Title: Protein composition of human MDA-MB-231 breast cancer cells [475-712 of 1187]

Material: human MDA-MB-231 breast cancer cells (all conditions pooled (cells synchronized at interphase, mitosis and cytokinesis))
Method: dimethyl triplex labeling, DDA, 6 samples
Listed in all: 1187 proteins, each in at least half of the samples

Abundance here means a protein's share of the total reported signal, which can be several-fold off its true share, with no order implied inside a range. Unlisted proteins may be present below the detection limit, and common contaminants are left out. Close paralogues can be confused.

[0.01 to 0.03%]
Putative protein-lysine deacylase ABHD14B (ABHD14B); Acetyl-CoA acetyltransferase, mitochondrial (ACAT1); Acetyl-CoA acetyltransferase, cytosolic (ACAT2); Cytoplasmic aconitate hydratase (ACO1); Cytosolic acyl coenzyme A thioester hydrolase (ACOT7); Long-chain-fatty-acid--CoA ligase 4 (ACSL4); Actin-related protein 2 (ACTR2); Adhesion G protein-coupled receptor E5 (ADGRE5); Adenylosuccinate synthetase isozyme 2 (ADSS2); Activator of 90 kDa heat shock protein ATPase homolog 1 (AHSA1); Aminoacyl tRNA synthase complex-interacting multifunctional protein 1 (AIMP1); AH receptor-interacting protein (AIP); Alpha-aminoadipic semialdehyde dehydrogenase (ALDH7A1); 4-trimethylaminobutyraldehyde dehydrogenase (ALDH9A1); Fructose-bisphosphate aldolase C (ALDOC); THO complex subunit 4 (ALYREF); Acidic leucine-rich nuclear phosphoprotein 32 family member A (ANP32A); Acidic leucine-rich nuclear phosphoprotein 32 family member B (ANP32B); Annexin A4 (ANXA4); Annexin A7 (ANXA7); AP-2 complex subunit alpha-1 (AP2A1); AP-2 complex subunit mu (AP2M1).
Adenine phosphoribosyltransferase (APRT); ADP-ribosylation factor 3 (ARF3/ARF1); ADP-ribosylation factor 4 (ARF4); ADP-ribosylation factor-like protein 3 (ARL3); Actin-related protein 2/3 complex subunit 4 (ARPC4); Atlastin-3 (ATL3); Copper transport protein ATOX1 (ATOX1); Sarcoplasmic/endoplasmic reticulum calcium ATPase 2 (ATP2A2); ATP synthase F(1) complex subunit delta, mitochondrial (ATP5F1D); B-cell receptor-associated protein 31 (BCAP31); BolA-like protein 2 (BOLA2); Basigin (BSG); Mitotic checkpoint protein BUB3 (BUB3); eIF5-mimic protein 2 (BZW1); Multifunctional protein CAD (CAD); F-actin-capping protein subunit alpha-2 (CAPZA2); Calpastatin (CAST); Complement decay-accelerating factor (CD55); Protein CDV3 homolog (CDV3); Charged multivesicular body protein 4b (CHMP4B); Clathrin light chain A (CLTA); Clathrin light chain B (CLTB).
UMP-CMP kinase (CMPK1); Cytosolic non-specific dipeptidase (CNDP2); Calponin-2 (CNN2); Coatomer subunit beta' (COPB2); Coatomer subunit gamma-1 (COPG1); COP9 signalosome complex subunit 4 (COPS4); Coronin-1B (CORO1B); Coactosin-like protein (COTL1); Cytochrome c oxidase subunit 6B1 (COX6B1); Copine-3 (CPNE3); Rootletin (CROCC); Citrate synthase, mitochondrial (CS); Casein kinase II subunit alpha (CSNK2A1/CSNK2A3); Src substrate cortactin (CTTN); DAZ-associated protein 1 (DAZAP1); Acyl-CoA-binding protein (DBI); Deoxycytidylate deaminase (DCTD); D-dopachrome decarboxylase (DDT/DDTL); Probable ATP-dependent RNA helicase DDX17 (DDX17); ATP-dependent RNA helicase DDX3X (DDX3X/DDX3Y); Probable ATP-dependent RNA helicase DDX6 (DDX6); Protein DEK (DEK).
ATP-dependent RNA helicase DHX15 (DHX15); Dihydrolipoyl dehydrogenase, mitochondrial (DLD); Dynein axonemal assembly factor 10 (DNAAF10/PPP3R1); DnaJ homolog subfamily B member 1 (DNAJB1); Dipeptidyl peptidase 3 (DPP3); Thymidylate kinase (DTYMK); Cytoplasmic dynein 1 intermediate chain 2 (DYNC1I2); Dynein light chain roadblock-type 1 (DYNLRB1/DYNLRB2); EF-hand domain-containing protein D2 (EFHD2); 116 kDa U5 small nuclear ribonucleoprotein component (EFTUD2); Epidermal growth factor receptor (EGFR); Eukaryotic translation initiation factor 3 subunit E (EIF3E); Eukaryotic translation initiation factor 3 subunit K (EIF3K); Eukaryotic initiation factor 4A-II (EIF4A2); Eukaryotic initiation factor 4A-III (EIF4A3); Eukaryotic translation initiation factor 4B (EIF4B); Eukaryotic translation initiation factor 4E (EIF4E); Eukaryotic translation initiation factor 5 (EIF5); Gamma-enolase (ENO2); ERO1-like protein alpha (ERO1A); S-formylglutathione hydrolase (ESD); Eukaryotic peptide chain release factor subunit 1 (ETF1).
Flap endonuclease 1 (FEN1); Fumarate hydratase, mitochondrial (FH); Far upstream element-binding protein 1 (FUBP1); RNA-binding protein FXR1 (FXR1); Ras GTPase-activating protein-binding protein 2 (G3BP2); Trifunctional purine biosynthetic protein adenosine-3 (GART); Rab GDP dissociation inhibitor alpha (GDI1); Glyoxalase domain-containing protein 4 (GLOD4); GMP synthase [glutamine-hydrolyzing] (GMPS); Guanine nucleotide-binding protein G(I)/G(S)/G(O) subunit gamma-12 (GNG12); Aspartate aminotransferase, cytoplasmic (GOT1); Progranulin (GRN); Gelsolin (GSN); Eukaryotic peptide chain release factor GTP-binding subunit ERF3A (GSPT1); Glutathione synthetase (GSS); Histone H2A.V (H2AZ2/H2AZ1); Histidine--tRNA ligase, cytoplasmic (HARS1); Histone deacetylase 2 (HDAC2); Heterogeneous nuclear ribonucleoprotein A0 (HNRNPA0); Heterogeneous nuclear ribonucleoprotein A/B (HNRNPAB); Heterogeneous nuclear ribonucleoprotein H3 (HNRNPH3); Hippocalcin-like protein 1 (HPCAL1).
3-hydroxyacyl-CoA dehydrogenase type-2 (HSD17B10); Peroxisomal multifunctional enzyme type 2 (HSD17B4); E3 ubiquitin-protein ligase HUWE1 (HUWE1); MICOS complex subunit MIC60 (IMMT); Integrin alpha-2 (ITGA2); KH domain-containing, RNA-binding, signal transduction-associated protein 1 (KHDRBS1); LIM domain and actin-binding protein 1 (LIMA1); Lamin-B2 (LMNB2); Putative RNA-binding protein Luc7-like 2 (LUC7L2/LUC7L); Mesencephalic astrocyte-derived neurotrophic factor (MANF); Myristoylated alanine-rich C-kinase substrate (MARCKS); S-adenosylmethionine synthase isoform type-2 (MAT2A); Unconventional myosin-Ic (MYO1C); Nucleosome assembly protein 1-like 4 (NAP1L4); Asparagine--tRNA ligase, cytoplasmic (NARS1); Ubiquitin-like protein NEDD8 (NEDD8); Protein Niban 2 (NIBAN2); Nucleoside diphosphate kinase A (NME1); NPC intracellular cholesterol transporter 2 (NPC2); NSFL1 cofactor p47 (NSFL1C); 5'-nucleotidase (NT5E); Obg-like ATPase 1 (OLA1).
Ubiquitin thioesterase OTUB1 (OTUB1); Platelet-activating factor acetylhydrolase IB subunit alpha1 (PAFAH1B3); PEST proteolytic signal-containing nuclear protein (PCNP); Programmed cell death protein 6 (PDCD6); PDZ and LIM domain protein 1 (PDLIM1); PDZ and LIM domain protein 7 (PDLIM7); Prefoldin subunit 1 (PFDN1); Prefoldin subunit 2 (PFDN2); Phosphoglucomutase-1 (PGM1); Phosphoacetylglucosamine mutase (PGM3); Podocalyxin (PODXL); Inorganic pyrophosphatase 2, mitochondrial (PPA2); Protein phosphatase 1G (PPM1G); Serine/threonine-protein phosphatase 2A catalytic subunit alpha isoform (PPP2CA/PPP2CB); Serine/threonine-protein phosphatase 6 catalytic subunit (PPP6C); Thioredoxin-dependent peroxide reductase, mitochondrial (PRDX3); cAMP-dependent protein kinase type I-alpha regulatory subunit (PRKAR1A); DNA-dependent protein kinase catalytic subunit (PRKDC); Protein arginine N-methyltransferase 1 (PRMT1); Pre-mRNA-processing factor 19 (PRPF19); Ribose-phosphate pyrophosphokinase 2 (PRPS2); Prosaposin (PSAP).
Proteasome subunit alpha type-2 (PSMA2); Proteasome subunit beta type-2 (PSMB2); Proteasome subunit beta type-3 (PSMB3); Proteasome subunit beta type-4 (PSMB4); Proteasome subunit beta type-5 (PSMB5); Proteasome subunit beta type-7 (PSMB7); 26S proteasome regulatory subunit 10B (PSMC6); 26S proteasome non-ATPase regulatory subunit 14 (PSMD14); 26S proteasome non-ATPase regulatory subunit 3 (PSMD3); 26S proteasome non-ATPase regulatory subunit 5 (PSMD5); 26S proteasome non-ATPase regulatory subunit 6 (PSMD6); Proteasome activator complex subunit 2 (PSME2); Proteasome activator complex subunit 3 (PSME3); Paraspeckle component 1 (PSPC1); Glutamine--tRNA ligase (QARS1); Ras-related protein Rab-6A (RAB6A/RAB6B); UV excision repair protein RAD23 homolog B (RAD23B); RNA-binding protein Raly (RALY); Ran-specific GTPase-activating protein (RANBP1); Ran GTPase-activating protein 1 (RANGAP1); Ras-related protein Rap-1b (RAP1B/RAP1BL/RAP1A); Replication protein A 70 kDa DNA-binding subunit (RPA1).
Large ribosomal subunit protein eL19 (RPL19); Large ribosomal subunit protein eL33 (RPL35A); Large ribosomal subunit protein eL36 (RPL36); Large ribosomal subunit protein eL38 (RPL38); Dolichyl-diphosphooligosaccharide--protein glycosyltransferase subunit 1 (RPN1); Small ribosomal subunit protein eS17 (RPS17); Small ribosomal subunit protein eS24 (RPS24); Small ribosomal subunit protein eS26 (RPS26/RPS26P11); Ribosome-binding protein 1 (RRBP1); Protein S100-A13 (S100A13); Protein S100-A16 (S100A16); Protein S100-A4 (S100A4); Scaffold attachment factor B1 (SAFB/SAFB2); Small COPII coat GTPase SAR1A (SAR1A); Septin-11 (SEPTIN11); SERPINE1 mRNA-binding protein 1 (SERBP1); Serpin B6 (SERPINB6); Splicing factor 3A subunit 1 (SF3A1); Splicing factor 3B subunit 2 (SF3B2); Solute carrier family 2, facilitated glucose transporter member 1 (SLC2A1); Structural maintenance of chromosomes protein 2 (SMC2); Spermine synthase (SMS).
U1 small nuclear ribonucleoprotein 70 kDa (SNRNP70); Small nuclear ribonucleoprotein-associated proteins B and B' (SNRPB/SNRPN); Small nuclear ribonucleoprotein Sm D1 (SNRPD1); Small nuclear ribonucleoprotein Sm D2 (SNRPD2); Small nuclear ribonucleoprotein Sm D3 (SNRPD3); NHP2-like protein 1 (SNU13); Sorcin (SRI); Spermidine synthase (SRM); Signal recognition particle 9 kDa protein (SRP9); Serine/arginine-rich splicing factor 2 (SRSF2/SRSF8); Hsc70-interacting protein (ST13/ST13P5/ST13P4); FACT complex subunit SPT16 (SUPT16H); TAR DNA-binding protein 43 (TARDBP); Protein TFG (TFG); Mitochondrial import inner membrane translocase subunit Tim9 (TIMM9); Transmembrane emp24 domain-containing protein 10 (TMED10); Lamina-associated polypeptide 2, isoform alpha (TMPO); Thymosin beta-10 (TMSB10); Tropomyosin beta chain (TPM2); Thioredoxin-like protein 1 (TXNL1); Splicing factor U2AF 35 kDa subunit (U2AF1); Ubiquitin-like modifier-activating enzyme 6 (UBA6).
Ubiquitin-associated protein 2-like (UBAP2L); UDP-glucose 6-dehydrogenase (UGDH); UTP--glucose-1-phosphate uridylyltransferase (UGP2); Ubiquitin carboxyl-terminal hydrolase 5 (USP5); Vesicle-associated membrane protein-associated protein A (VAPA); Vacuolar protein sorting-associated protein 29 (VPS29); Vacuolar protein sorting-associated protein 35 (VPS35); Tryptophan--tRNA ligase, cytoplasmic (WARS1); Zinc finger protein 185 (ZNF185).

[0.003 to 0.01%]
ATP synthase peripheral stalk subunit OSCP, mitochondrial (ATP5PO); MICOS complex subunit MIC19 (CHCHD3); Catenin delta-1 (CTNND1); Enhancer of rudimentary homolog (ERH); Constitutive coactivator of PPAR-gamma-like protein 1 (FAM120A); rRNA 2'-O-methyltransferase fibrillarin (FBL); Myotrophin (MTPN); RNA-binding protein 25 (RBM25); Signal recognition particle subunit SRP68 (SRP68).